## Neurospora crassa Ferrochelatase (NCU08291)

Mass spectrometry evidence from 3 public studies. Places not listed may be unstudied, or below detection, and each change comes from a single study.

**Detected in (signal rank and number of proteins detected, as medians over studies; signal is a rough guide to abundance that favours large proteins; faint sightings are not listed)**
* cultured cells: no. 370 of 3200 (2 studies, 260 to 480)
* mycelium: no. 680 of 3600 (1 study)
* conidia: no. 750 of 3600 (1 study)